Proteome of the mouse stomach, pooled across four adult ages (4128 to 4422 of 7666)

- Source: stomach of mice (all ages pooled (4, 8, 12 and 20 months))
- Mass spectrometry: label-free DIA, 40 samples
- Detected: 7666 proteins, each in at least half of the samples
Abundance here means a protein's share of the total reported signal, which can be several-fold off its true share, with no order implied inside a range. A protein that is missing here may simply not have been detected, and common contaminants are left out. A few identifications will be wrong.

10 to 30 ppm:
Mth938 domain-containing protein (Aamdc); ATP-dependent translocase ABCB1 (Abcb1a); Peroxisomal acyl-coenzyme A oxidase 3 (Acox3); 1-acyl-sn-glycerol-3-phosphate acyltransferase alpha (Agpat1); 1-acyl-sn-glycerol-3-phosphate acyltransferase epsilon (Agpat5); Ferroptosis suppressor protein 1 (Aifm2); Anaphase-promoting complex subunit 1 (Anapc1); Ankyrin repeat and SAM domain-containing protein 1A (Anks1a); Aquaporin-5 (Aqp5); Rho GTPase-activating protein 35 (Arhgap35); ADP-ribosylation factor-like protein 2 (Arl2); ADP-ribosylation factor-like protein 8A (Arl8a); Calcium-transporting ATPase type 2C member 1 (Atp2c1); V-type proton ATPase 116 kDa subunit a 2 (Atp6v0a2); Biogenesis of lysosome-related organelles complex 1 subunit 5 (Bloc1s5); Vesicle transport protein SEC20 (Bnip1); Bromodomain-containing protein 3 (Brd3); Cell adhesion molecule 1 (Cadm1).
Cell adhesion molecule 3 (Cadm3); Calpain-7 (Capn7); E3 ubiquitin-protein ligase CBL (Cbl); Coiled-coil and C2 domain-containing protein 1B (Cc2d1b); Coiled-coil domain-containing protein 50 (Ccdc50); Girdin (Ccdc88a); Coiled-coil domain-containing protein 90B, mitochondrial (Ccdc90b); CD151 antigen (Cd151); CMRF35-like molecule 9 (Cd300lg); Macrosialin (Cd68); Cytidine deaminase (Cda); Cell division cycle protein 23 homolog (Cdc23); Serine/threonine-protein kinase MRCK alpha (Cdc42bpa); Cyclin-dependent kinase 11B (Cdk11b); Cyclin-dependent kinase 4 (Cdk4); CDKN2A-interacting protein (Cdkn2aip); Carboxylesterase 3A (Ces3a); Calcium homeostasis endoplasmic reticulum protein (Cherp).
Chromatin accessibility complex protein 1 (Chrac1); Calcium and integrin-binding protein 1 (Cib1); H(+)/Cl(-) exchange transporter 7 (Clcn7); C-type lectin domain family 10 member A (Clec10a); Chloride intracellular channel protein 3 (Clic3); COMM domain-containing protein 2 (Commd2); Carboxypeptidase N catalytic chain (Cpn1); Capping protein-inhibiting regulator of actin-like (Cracdl); Dihydropyrimidinase-related protein 1 (Crmp1); Crystallin beta-gamma domain-containing 1 (Crybg1); Transcriptional repressor CTCF (Ctcf); Cytochrome P450 2J6 (Cyp2j6); Cytochrome P450 CYP4F16 (Cyp4f16); Cytochrome P450 4V2 (Cyp4v2); ATP-dependent RNA helicase DDX18 (Ddx18); Probable ATP-dependent RNA helicase DDX47 (Ddx47); DENN domain-containing protein 2B (Dennd2b); Trans-1,2-dihydrobenzene-1,2-diol dehydrogenase (Dhdh).
DIS3-like exonuclease 2 (Dis3l2); Disks large-associated protein 4 (Dlgap4); DmX-like protein 2 (Dmxl2); Mitochondrial import inner membrane translocase subunit TIM14 (Dnajc19); Zinc finger protein ubi-d4 (Dpf2); Deoxyuridine 5'-triphosphate nucleotidohydrolase (Dut); Eukaryotic elongation factor 2 kinase (Eef2k); Epidermal growth factor receptor (Egfr); Translation initiation factor eIF2B subunit beta (Eif2b2); Eukaryotic translation initiation factor 4 gamma 3 (Eif4g3); Elastin (Eln); Bis(5'-adenosyl)-triphosphatase enpp4 (Enpp4); Transcription and mRNA export factor ENY2 (Eny2); Epsin-2 (Epn2); Epidermal growth factor receptor substrate 15 (Eps15); Epidermal growth factor receptor kinase substrate 8-like protein 3 (Eps8l3); Steroid hormone receptor ERR2 (Esrrb); Exosome complex component 10 (Exosc10).
Exosome complex component RRP41 (Exosc4); Exosome complex component RRP43 (Exosc8); Tissue factor (F3); Protein FAM177A1 (Fam177a1); Protein FAM3A (Fam3a); Phenylalanine--tRNA ligase, mitochondrial (Fars2); IgG receptor FcRn large subunit p51 (Fcgrt); FGGY carbohydrate kinase domain-containing protein (Fggy); Four and a half LIM domains protein 3 (Fhl3); FAD synthase (Flad1); Formin-like protein 2 (Fmnl2); Ferric-chelate reductase 1 (FRRS1); Ribosome-releasing factor 2, mitochondrial (Gfm2); ARF GTPase-activating protein GIT2 (Git2); Beta-galactosidase-1-like protein (Glb1l); Glycosylated lysosomal membrane protein (Glmp); Guanine nucleotide-binding protein G(I)/G(S)/G(O) subunit gamma-2 (Gng2); Golgi integral membrane protein 4 (Golim4).
Golgi SNAP receptor complex member 2 (Gosr2); Protein C10 (Grcc10); GRIP1-associated protein 1 (Gripap1); G-rich sequence factor 1 (Grsf1); Glutamate-rich WD repeat-containing protein 1 (Grwd1); General transcription factor IIF subunit 1 (Gtf2f1); Histidine--tRNA ligase, mitochondrial (Hars2); HBS1-like protein (Hbs1l); Hematopoietic lineage cell-specific protein (Hcls1); Huntingtin-interacting protein 1 (Hip1); Hexokinase-3 (Hk3); High mobility group protein HMG-I/HMG-Y (Hmga1); Iron-sulfur cluster co-chaperone protein HscB (Hscb); Interferon alpha-inducible protein 27-like protein 2B (Ifi27l2b); Interferon-related developmental regulator 2 (Ifrd2); Immunoglobulin heavy variable 1-81 (Ighv1-81); Immunoglobulin kappa variable 14-126 (Igkv14-126); Immunoglobulin kappa chain variable 4-61 (Igkv4-61).
Inosine-5'-monophosphate dehydrogenase 1 (Impdh1); Integrator complex subunit 3 (Ints3); Importin-4 (Ipo4); Interferon regulatory factor 6 (Irf6); Kalirin (Kalrn); Kelch repeat and BTB domain-containing protein 11 (Kbtbd11); Ketohexokinase (Khk); Chromosome-associated kinesin KIF4 (Kif4); Kallikrein 1-related peptidase b11 (Klk1b11); Plasma kallikrein (Klkb1); Serine beta-lactamase-like protein LACTB, mitochondrial (Lactb); Galectin-12 (Lgals12); Lysosomal acid lipase/cholesteryl ester hydrolase (Lipa); LRAT domain-containing 1 (Lratd2); Leucine-rich repeat-containing protein 40 (Lrrc40); Protein LSM14 homolog B (Lsm14b); Lysophospholipase-like protein 1 (Lyplal1); Leucine zipper transcription factor-like protein 1 (Lztfl1).
Epididymis-specific alpha-mannosidase (Man2b2); Microtubule-associated protein 1 light chain 3 alpha (Map1lc3a); MARCKS-related protein (Marcksl1); S-adenosylmethionine synthase isoform type-1 (Mat1a); Myoglobin (Mb); Protein-L-histidine N-pros-methyltransferase (Mettl9); Mitofusin-1 (Mfn1); MICAL-like protein 2 (Micall2); Calcium uptake protein 1, mitochondrial (Micu1); Mid1-interacting protein 1 (Mid1ip1); MOB kinase activator 2 (Mob2); Molybdenum cofactor biosynthesis protein 1 (Mocs1); Mitochondrial inner membrane protein Mpv17 (Mpv17); Maestro heat-like repeat-containing protein family member 1 (Mroh1); Large ribosomal subunit protein uL24m (Mrpl24); Large ribosomal subunit protein uL4m (Mrpl4); Large ribosomal subunit protein mL55 (Mrpl55); DNA mismatch repair protein Msh6 (Msh6).
Mucin 5, subtype B, tracheobronchial (Muc5b); Myeloid differentiation primary response protein MyD88 (Myd88); Neurocalcin-delta (Ncald); Neurochondrin (Ncdn); Protein NDRG3 (Ndrg3); Complex I intermediate-associated protein 30, mitochondrial (Ndufaf1); Arginine-hydroxylase NDUFAF5, mitochondrial (Ndufaf5); Nectin-2 (Nectin2); Neudesin (Nenf); Nuclear factor NF-kappa-B p100 subunit (Nfkb2); Nuclear transcription factor, X-box-binding-like 1 (Nfxl1); NHS-like protein 3 (Nhsl3); NLR family member X1 (Nlrx1); N-acetylneuraminate lyase (Npl); Nucleoplasmin-3 (Npm3); Nurim (Nrm); Neuropilin-2 (Nrp2); 5'-nucleotidase domain-containing protein 1 (Nt5dc1).
Iron-sulfur cluster transfer protein NUBPL (Nubpl); Tudor-interacting repair regulator protein (Nudt16l1); Mitochondrial coenzyme A diphosphatase NUDT8 (Nudt8); FMR1-interacting protein NUFIP2 (Nufip2); Nucleoporin Nup43 (Nup43); Nuclear pore complex protein Nup54 (Nup54); NTF2-related export protein 1 (Nxt1); Oxysterol-binding protein-related protein 3 (Osbpl3); Paladin (Pald1); Protein mono-ADP-ribosyltransferase PARP12 (Parp12); [Pyruvate dehydrogenase [acetyl-transferring]]-phosphatase 1, mitochondrial (Pdp1); Peroxisomal targeting signal 1 receptor (Pex5); Phosphatidylinositol 3-kinase catalytic subunit type 3 (Pik3c3); Phosphatidylserine decarboxylase proenzyme, mitochondrial (Pisd); Cytosolic phospholipase A2 beta (Pla2g4b); Placenta-specific gene 8 protein (Plac8); 1-phosphatidylinositol 4,5-bisphosphate phosphodiesterase gamma-1 (Plcg1); Pleckstrin homology domain-containing family A member 7 (Plekha7).
Pleckstrin homology domain-containing family F member 2 (Plekhf2); GDP-fucose protein O-fucosyltransferase 2 (Pofut2); DNA polymerase delta catalytic subunit (Pold1); Serum paraoxonase/arylesterase 1 (Pon1); Popeye domain-containing protein 2 (Popdc2); Ppfia1 protein (Ppfia1); Protein phosphatase inhibitor 2 (Ppp1r2); cAMP-dependent protein kinase catalytic subunit alpha (Prkaca); Interferon-inducible double-stranded RNA-dependent protein kinase activator A (Prkra); Proline and serine-rich protein 2 (Proser2); U4/U6 small nuclear ribonucleoprotein Prp4 (Prpf4); Proteasome activator complex subunit 4 (Psme4); Proteasome assembly chaperone 2 (Psmg2); Protein tyrosine phosphatase type IVA 2 (Ptp4a2); Receptor-type tyrosine-protein phosphatase F (Ptprf); Receptor-type tyrosine-protein phosphatase kappa (Ptprk); 6-pyruvoyl tetrahydrobiopterin synthase (Pts); Pseudouridylate synthase 7 homolog (Pus7).
Periodic tryptophan protein 1 homolog (Pwp1); Peroxidasin homolog (Pxdn); Ras-related protein Rab-13 (Rab13); Ras-related protein Rab-6B (Rab6b); Geranylgeranyl transferase type-2 subunit beta (Rabggtb); Ral GTPase-activating protein subunit alpha-2 (Ralgapa2); Retinol-binding protein 4 (Rbp4); Replication factor C subunit 4 (Rfc4); E3 ubiquitin-protein ligase RING1 (Ring1); Ribonuclease H2 subunit C (Rnaseh2c); E3 ubiquitin-protein ligase RING2 (Rnf2); Ribosome production factor 2 homolog (Rpf2); Ribonuclease P protein subunit p25-like protein (Rpp25l); Ribonuclease P protein subunit p30 (Rpp30); Ribosomal protein S6 kinase beta-2 (Rps6kb2); Secretoglobin family 2B member 20 (Scgb2b20); Stromal cell-derived factor 2 (Sdf2); Protein sel-1 homolog 3 (Sel1l3).
Ethanolaminephosphotransferase 1 (Selenoi); Semaphorin-4B (Sema4b); Septin-10 (Septin10); Gamma-sarcoglycan (Sgcg); Heparan N-sulfatase (Sgsh); Small G protein signaling modulator 3 (Sgsm3); Sedoheptulokinase (Shpk); Mitochondrial ornithine transporter 1 (Slc25a15); Equilibrative nucleoside transporter 1 (Slc29a1); Acetyl-coenzyme A transporter 1 (Slc33a1); UDP-N-acetylglucosamine transporter (Slc35a3); Sodium/hydrogen exchanger 4 (Slc9a4); Solute carrier organic anion transporter family member 2A1 (Slco2a1); Mothers against decapentaplegic homolog 1 (Smad1); SWI/SNF complex subunit SMARCC1 (Smarcc1); Structural maintenance of chromosomes flexible hinge domain-containing protein 1 (Smchd1); Small integral membrane protein 8 (Smim8); Sorting nexin-17 (Snx17).
SPARC-like protein 1 (Sparcl1); Protein spinster homolog 1 (Spns1); Spondin-1 (Spon1); Alpha-N-acetylgalactosaminide alpha-2,6-sialyltransferase 2 (St6galnac2); Signal transducer and activator of transcription 2 (Stat2); Striatin-4 (Strn4); Inactive C-alpha-formylglycine-generating enzyme 2 (Sumf2); Transforming acidic coiled-coil-containing protein 1 (Tacc1); Transcription initiation factor TFIID subunit 5 (Taf5); Antigen peptide transporter 1 (Tap1); TBC1 domain family member 1 (Tbc1d1); TBC1 domain family member 13 (Tbc1d13); TBC1 domain family member 4 (Tbc1d4); TBC1 domain family member 9B (Tbc1d9b); F-box-like/WD repeat-containing protein TBL1X (Tbl1x); Tectonin beta-propeller repeat-containing protein 1 (Tecpr1); Thyroid hormone-inducible hepatic protein (Thrsp); Mitochondrial import inner membrane translocase subunit Tim22 (Timm22).
Transmembrane protein 120A (Tmem120a); Transmembrane protein 161B (Tmem161b); TP53-binding protein 1 (Tp53bp1); Tumor protein p63-regulated gene 1-like protein (Tprg1l); Trafficking protein particle complex subunit 13 (Trappc13); Trafficking protein particle complex subunit 2-like protein (Trappc2l); Trafficking protein particle complex 8 (Trappc8); Three prime repair exonuclease 2 (Trex2); Tripartite motif-containing protein 3 (Trim3); CCA tRNA nucleotidyltransferase 1, mitochondrial (Trnt1); Transient receptor potential cation channel subfamily V member 2 (Trpv2); Tubulin alpha-8 chain (Tuba8); Tubulin alpha chain-like 3 (Tubal3); Terminal uridylyltransferase 7 (Tut7); NEDD8-conjugating enzyme UBE2F (Ube2f); Ubiquitin-protein ligase E3C (Ube3c); Ubiquitin conjugation factor E4 A (Ube4a); Uricase (Uox).
Vesicle transport protein USE1 (Use1); Ubiquitin carboxyl-terminal hydrolase 8 (Usp8); Small subunit processome component 20 homolog (Utp20); Deubiquitinating protein VCPIP1 (Vcpip1); VIP peptides (Vip); Spermatogenesis-defective protein 39 homolog (Vipas39); Vacuole membrane protein 1 (Vmp1); Vacuolar protein sorting-associated protein 11 homolog (Vps11); WASH complex subunit 1 (Washc1); WASH complex subunit 4 (Washc4); WW domain-binding protein 11 (Wbp11); WD repeat-containing protein 18 (Wdr18); WD repeat-containing protein 37 (Wdr37); WD repeat-containing protein 48 (Wdr48); Xaa-Pro aminopeptidase 3 (Xpnpep3); Y-box-binding protein 3 (Ybx3); Threonylcarbamoyl-AMP synthase (Yrdc); Z-DNA-binding protein 1 (Zbp1).
Zinc finger CCCH domain-containing protein 11A (Zc3h11a); Zinc finger CCCH type-containing 7B (Zc3h7b); Palmitoyltransferase ZDHHC13 (Zdhhc13); Palmitoyltransferase ZDHHC5 (Zdhhc5); Zinc finger protein 185 (Zfp185); Zinc finger protein ZFPM1 (Zfpm1); Zinc finger protein 22 (Znf22).